Arabidopsis thaliana Thioredoxin-like protein HCF164, chloroplastic (HCF164)

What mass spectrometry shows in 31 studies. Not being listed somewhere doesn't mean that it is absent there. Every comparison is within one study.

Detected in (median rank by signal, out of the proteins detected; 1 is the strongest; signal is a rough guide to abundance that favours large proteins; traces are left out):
whole plant	rank 1500 of 5600 (4 studies, 1300 to 2300)
leaf	rank 1200 of 3000 (9 studies, middle half 1100 to 1400)
seedling	rank 2100 of 4900 (5 studies, 1600 to 3200)
rosette	rank 2400 of 4600 (2 studies, 1900 to 2900)
shoot	rank 2800 of 5200 (4 studies, 1600 to 4000)
leaf epidermis (Arabidopsis thaliana with Fusarium graminearum)	rank 2400 of 3600 (1 study)

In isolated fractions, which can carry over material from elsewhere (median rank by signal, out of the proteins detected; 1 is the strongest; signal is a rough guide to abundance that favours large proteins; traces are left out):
shoot, thylakoids	rank 310 of 2600 (1 study)
chloroplasts	rank 450 of 3700 (1 study)
leaf, thylakoid membranes	rank 250 of 1100 (1 study)
leaf, chloroplasts	rank 350 of 1400 (1 study)

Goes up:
24 h white light vs 0 h (etiolated) [whole seedlings of Arabidopsis thaliana Col-0 grown 3 days in the dark]: 4.5-fold (n=3)
48 h white light vs 0 h (etiolated) [whole seedlings of Arabidopsis thaliana Col-0 grown 3 days in the dark]: 4.5-fold (n=3)
72 h white light vs 0 h (etiolated) [whole seedlings of Arabidopsis thaliana Col-0 grown 3 days in the dark]: 10-fold (n=3)
96 h white light vs 0 h (etiolated) [whole seedlings of Arabidopsis thaliana Col-0 grown 3 days in the dark]: 8.6-fold (n=3)
light-grown vs dark-grown [Arabidopsis thaliana cell suspension cultures]: quantified only in light (n=4)

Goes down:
carbon starvation vs control with carbon [Arabidopsis thaliana Col-0 plants]: 2.2-fold (n=4)
nitrogen starvation vs control with nitrogen [Arabidopsis thaliana Col-0 plants]: 3.2-fold (n=4)
nitrogen starvation vs control with nitrogen, in atg5 knockout [Arabidopsis thaliana plants]: 2.4-fold (n=4)
carbon starvation vs control with carbon, in atg7 knockout [Arabidopsis thaliana plants]: quantified only in atg7 control (n=4)

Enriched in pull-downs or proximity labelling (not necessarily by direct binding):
SWP73A-YFP pull-down vs YFP-only control [anti-GFP pull-downs from three-week-old Arabidopsis thaliana plants]: 6-fold (n=6)
SWP73B-YFP pull-down vs YFP-only control [anti-GFP pull-downs from three-week-old Arabidopsis thaliana plants]: 3-fold (n=6)